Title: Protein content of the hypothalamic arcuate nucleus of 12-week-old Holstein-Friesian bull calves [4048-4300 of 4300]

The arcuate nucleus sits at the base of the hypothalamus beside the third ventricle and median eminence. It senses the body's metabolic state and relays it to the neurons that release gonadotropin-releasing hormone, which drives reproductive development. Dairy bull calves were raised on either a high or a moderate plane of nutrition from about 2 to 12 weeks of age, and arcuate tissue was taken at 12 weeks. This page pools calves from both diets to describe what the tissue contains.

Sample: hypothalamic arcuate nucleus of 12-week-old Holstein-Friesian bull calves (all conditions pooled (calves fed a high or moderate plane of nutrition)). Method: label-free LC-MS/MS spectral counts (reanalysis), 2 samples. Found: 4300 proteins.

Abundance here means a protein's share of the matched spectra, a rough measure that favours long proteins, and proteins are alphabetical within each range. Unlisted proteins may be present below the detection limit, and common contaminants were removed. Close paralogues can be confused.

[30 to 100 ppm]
- A0ABI0NSS5 ADP-ribosyl cyclase/cyclic ADP-ribose hydrolase 1
- A0ABI0P376 Cytochrome c oxidase copper chaperone COX17
- A2VDZ5 UPF0669 protein C6orf120 homolog
- ABCB6 ATP-binding cassette sub-family B member 6
- ABL2 Tyrosine-protein kinase
- ACOT8 Acyl-coenzyme A thioesterase 8
- ACSS1 Acetyl-coenzyme A synthetase
- ADCY5 Adenylate cyclase type 5
- AKT1 RAC-alpha serine/threonine-protein kinase
- ALG2 Alpha-1,3/1,6-mannosyltransferase ALG2
- ALS2 Alsin
- ANKRD13A Ankyrin repeat domain 13A
- APBB1IP Amyloid beta A4 precursor protein-binding family B member 1-interacting protein
- ARHGEF6 Rac/Cdc42 guanine nucleotide exchange factor 6
- ARMCX1 Armadillo repeat containing X-linked 1
- ascc3 Activating signal cointegrator 1 complex subunit 3
- ASPSCR1 Tether containing UBX domain for GLUT4
- ASTN1 Astrotactin 1
- ATG9A Autophagy-related protein 9A
- b3gat3 Galactosylgalactosylxylosylprotein 3-beta-glucuronosyltransferase
- B4GALT4 Beta-1,4-galactosyltransferase
- BCAP29 B-cell receptor-associated protein 29
- BCAS2 Pre-mRNA-splicing factor SPF27
- BECN1 Beclin-1
- BNIP1 BCL2 interacting protein 1
- BORCS5 BLOC-1-related complex subunit 5
- BUD31 Protein BUD31 homolog
- C2CD4C C2 calcium-dependent domain-containing protein 4C
- CAB39L Calcium binding protein 39 like
- CAMKK1 calcium/calmodulin-dependent protein kinase
- CCDC186 Coiled-coil domain containing 186
- CCDC22 Coiled-coil domain-containing protein 22
- CCDC92 Coiled-coil domain containing 92
- CCZ1 Vacuolar fusion protein CCZ1 homolog
- CGGBP1 CGG triplet repeat binding protein 1
- CHCHD4 Mitochondrial intermembrane space import and assembly protein 40
- CHMP6 Charged multivesicular body protein 6
- CIAO2A Cytosolic iron-sulfur assembly component 2A
- CLCN6 Chloride channel protein
- CLDN3 Claudin-3
- CLSTN3 Calsyntenin-3
- CNN2 Calponin-2
- CNTN4 Contactin 4
- COA7 Cytochrome c oxidase assembly factor 7
- COPS7B COP9 signalosome complex subunit 7b
- COPZ2 Coatomer subunit zeta
- CPSF2 Cleavage and polyadenylation specificity factor subunit 2
- CROT Peroxisomal carnitine O-octanoyltransferase
- CRTC1 CRTC1 protein
- CTPS1 CTP synthase
- CYP1B1 17-alpha-hydroxyprogesterone aldolase
- DAPK1 Death-associated protein kinase 1
- DGKB Diacylglycerol kinase
- DGKK Diacylglycerol kinase
- DHCR7 7-dehydrocholesterol reductase
- DHRS7 Dehydrogenase/reductase 7
- DHRS7B Dehydrogenase/reductase SDR family member 7B
- DMWD DM1 locus, WD repeat containing
- DNAJB12 DnaJ homolog subfamily B member 12
- DPY30 Protein dpy-30 homolog
- DRG1 Developmentally-regulated GTP-binding protein 1
- DYNC2LI1 Cytoplasmic dynein 2 light intermediate chain 1
- EFNB3 Ephrin-B3
- EIF4E3 Eukaryotic translation initiation factor 4E family member 3
- EIF4EBP2 Eukaryotic translation initiation factor 4E binding protein 2
- ELAVL3 ELAV-like protein
- EPHA2 receptor protein-tyrosine kinase
- ERGIC3 Endoplasmic reticulum-Golgi intermediate compartment protein 3
- ERLIN1 Erlin
- EXOC6 Exocyst complex component
- EXOSC4 Exosome complex component RRP41
- EXOSC9 Exosome complex component RRP45
- FAIM2 Protein lifeguard 2
- FBLIM1 Filamin-binding LIM protein 1
- FBXL20 F-box/LRR-repeat protein 20
- FOXK1 Forkhead box protein K1
- FXR2 FMR1 autosomal homolog 2
- GABRA3 Gamma-aminobutyric acid receptor subunit alpha-3
- GATB Glutamyl-tRNA(Gln) amidotransferase subunit B, mitochondrial
- GFOD1 Gfo/Idh/MocA-like oxidoreductase domain containing 1
- GFRA1 GDNF family receptor alpha-1
- GGA2 Golgi associated, gamma adaptin ear containing, ARF binding protein 2
- GPAA1 GPI-anchor transamidase component GPAA1
- GPR37L1 G-protein coupled receptor 37-like 1
- GRAMD4 GRAM domain-containing protein 4
- GSDME Gasdermin E
- GSPT1 GSPT1 protein
- HACE1 E3 ubiquitin-protein ligase HACE1
- HACL1 2-hydroxyacyl-CoA lyase 1
- HDHD5 Haloacid dehalogenase-like hydrolase domain-containing 5
- HECTD1 E3 ubiquitin-protein ligase
- HERC1 HECT-type E3 ubiquitin transferase
- HSPA12B Heat shock protein family A (Hsp70) member 12B
- HSPA14 Heat shock 70 kDa protein 14
- HTATIP2 Protein HTATIP2
- IFT70A Intraflagellar transport protein 70A
- IGLON5 IgLON family member 5
- INPP5K Inositol polyphosphate 5-phosphatase K
- ITM2C Integral membrane protein 2C
- ITPRID2 ITPR interacting domain containing 2
- KIAA0513 KIAA0513
- KIAA1704 GPALPP motifs-containing protein 1
- LAMC3 Laminin subunit gamma 3
- LDAH Lipid droplet-associated hydrolase
- LEMD2 LEM domain nuclear envelope protein 2
- LIMK1 LIM domain kinase 1
- LMO7 LIM domain 7
- LOC100139208 LOC100139208 protein
- LOC101906472 Tropomyosin alpha-3 chain
- LOC132344461 Acetylserotonin O-methyltransferase like
- LOC514876 Calcitonin
- LOC790886 LOC790886 protein
- LPCAT1 Lysophosphatidylcholine acyltransferase 1
- LRIG1 Leucine rich repeats and immunoglobulin like domains 1
- LRRFIP2 Leucine-rich repeat flightless-interacting protein 2
- LTN1 E3 ubiquitin-protein ligase listerin
- LXN Latexin
- LYRM4 LYR motif-containing protein 4
- MACROD2 Mono-ADP ribosylhydrolase 2
- MAEA E3 ubiquitin-protein transferase MAEA
- MANBA Beta-mannosidase
- MCEE Methylmalonyl-CoA epimerase, mitochondrial
- MEAK7 MTOR associated protein, eak-7 homolog
- MEF2A Myocyte-specific enhancer factor 2A
- MGST1 Microsomal glutathione S-transferase 1
- MRAS MRAS protein
- MRPL16 Large ribosomal subunit protein uL16m
- MRPL38 Large ribosomal subunit protein mL38
- MRPL39 Large ribosomal subunit protein mL39
- MRPL49 Large ribosomal subunit protein mL49
- MRPL58 Large ribosomal subunit protein mL62
- MT-ND4 NADH-ubiquinone oxidoreductase chain 4
- MUC5B Mucin-5B
- MVD Diphosphomevalonate decarboxylase
- MYO1F Myosin IF
- NAV1 Neuron navigator 1
- NCF2 Neutrophil cytosol factor 2
- NCK2 NCK adaptor protein 2
- NECTIN1 Nectin-1
- NEDD4L HECT-type E3 ubiquitin transferase
- NELFE Negative elongation factor E
- NGB Neuroglobin
- NLRX1 NLR family member X1
- NRM Nurim
- NRP1 Neuropilin
- NT5C2 Cytosolic purine 5'-nucleotidase
- NUBP2 Cytosolic Fe-S cluster assembly factor NUBP2
- NUDT4 diphosphoinositol-polyphosphate diphosphatase
- NUP85 Nuclear pore complex protein Nup85
- NXF1 Nuclear RNA export factor 1
- OGFR Opioid growth factor receptor
- OPA3 Optic atrophy 3 protein homolog
- OS9 Protein OS-9
- OSBPL11 Oxysterol-binding protein
- OXA1L Mitochondrial inner membrane protein OXA1L
- P33MONOX Putative monooxygenase p33MONOX
- PAK4 non-specific serine/threonine protein kinase
- PANK1 pantothenate kinase
- PARL Presenilin-associated rhomboid-like protein, mitochondrial
- PDCL3 Phosducin-like protein 3
- PDF Peptide deformylase
- PDLIM1 PDZ and LIM domain protein 1
- PHKA1 Phosphorylase b kinase regulatory subunit
- PI4KB Phosphatidylinositol 4-kinase beta
- PIP4K2B 1-phosphatidylinositol-5-phosphate 4-kinase
- PKN2 Serine/threonine-protein kinase N2
- PLTP Phospholipid transfer protein
- PPP4R1 Serine/threonine-protein phosphatase 4 regulatory subunit 1
- PPP6R2 Protein phosphatase 6 regulatory subunit 2
- PRKAR1B Protein kinase cAMP-dependent type I regulatory subunit beta
- PSMB9 Proteasome subunit beta type-9
- PTBP2 Polypyrimidine tract-binding protein 2
- PTDSS1 Phosphatidylserine synthase 1
- PTDSS2 Phosphatidylserine synthase
- PTEN Phosphatidylinositol 3,4,5-trisphosphate 3-phosphatase and dual-specificity protein phosphatase PTEN
- PXK PX domain-containing protein kinase-like protein
- PYCARD Apoptosis-associated speck-like protein containing a CARD
- Q32KM2 Protein C10
- Q3SZY8 Small membrane A-kinase anchor protein
- Q3ZBP8 UPF0235 protein C15orf40 homolog
- RAB30 Ras-related protein Rab-30
- RABL2B RAB, member of RAS onco family like 2B
- RAD23B UV excision repair protein RAD23 homolog B
- RALBP1 RalA-binding protein 1
- RAPGEF2 Rap guanine nucleotide exchange factor 2
- RAPGEF4 Rap guanine nucleotide exchange factor 4
- RASIP1 Ras-interacting protein 1
- RECK Reversion-inducing cysteine-rich protein with Kazal motifs
- RETSAT All-trans-retinol 13,14-reductase
- RIPOR1 Rho family-interacting cell polarization regulator 1
- RNASEL Ribonuclease L
- ROMO1 Reactive oxygen species modulator 1
- RUFY1 RUN and FYVE domain-containing protein 1
- RUNDC3A RUN domain-containing protein 3A
- SAR1B Small COPII coat GTPase SAR1B
- SARAF Store-operated calcium entry-associated regulatory factor
- SCN2B Sodium channel regulatory subunit beta-2
- SCRN2 Secernin-2
- SELENOP Selenoprotein P
- SELENOW Selenoprotein W
- SEMA4A Semaphorin-4A
- SERINC3 Serine incorporator 3
- SESTD1 SEC14 domain and spectrin repeat-containing protein 1
- SEZ6L2 Seizure 6-like protein 2
- SGPL1 sphinganine-1-phosphate aldolase
- SH3BGRL Adapter SH3BGRL
- SLC12A6 Solute carrier family 12 member 6
- SLC16A2 Monocarboxylate transporter 8
- SLC33A1 Acetyl-coenzyme A transporter 1
- SLC4A3 Anion exchange protein
- SMARCB1 SWI/SNF-related matrix-associated actin-dependent regulator of chromatin subfamily B member 1
- SMPD3 Sphingomyelin phosphodiesterase 3
- SNX30 Sorting nexin-30
- SREK1 Splicing regulatory glutamine/lysine-rich protein 1
- STK10 Serine/threonine-protein kinase 10
- STK26 Serine/threonine-protein kinase 26
- STMN3 Stathmin-3
- STX8 Syntaxin-8
- STXBP2 Syntaxin-binding protein 1
- SYT11 SYT11 protein
- SYT17 Synaptotagmin-17
- TAPT1 Transmembrane anterior posterior transformation 1
- TATDN1 Deoxyribonuclease TATDN1
- TIMM29 Translocase of inner mitochondrial membrane 29
- TMEM19 Transmembrane protein 19
- TMEM231 Transmembrane protein 231
- TMEM35A Novel acetylcholine receptor chaperone
- TMEM41A Transmembrane protein 41A
- TMF1 TATA element modulatory factor 1
- TPRKB EKC/KEOPS complex subunit TPRKB
- TRAPPC1 Trafficking protein particle complex subunit 1
- TRIP12 E3 ubiquitin-protein ligase TRIP12
- TRIP4 Activating signal cointegrator 1
- TRIR Telomerase RNA component interacting RNase
- TRPV2 Transient receptor potential cation channel subfamily V member 2
- TSC22D1 TSC22 domain family protein 1
- TSPAN18 Tetraspanin-18
- UBE2E3 Ubiquitin-conjugating enzyme E2 E3
- UBE2H Ubiquitin-conjugating enzyme E2 H
- UBE2Z Ubiquitin-conjugating enzyme E2 Z
- UEVLD UEV and lactate/malate dehyrogenase domains
- VARS2 Valine--tRNA ligase, mitochondrial
- VKORC1L1 vitamin-K-epoxide reductase (warfarin-sensitive)
- WASF1 Actin-binding protein WASF1
- WDR12 Ribosome biogenesis protein WDR12
- WDR6 tRNA (34-2'-O)-methyltransferase regulator WDR6
- WDR73 WD repeat domain 73
- WWOX WW domain-containing oxidoreductase
- XRN2 5'-3' exoribonuclease
- YIPF4 Protein YIPF
- YME1L1 ATP-dependent zinc metalloprotease YME1L1
- YTHDF2 YTH domain-containing family protein 2
- ZYG11B ZYG11B protein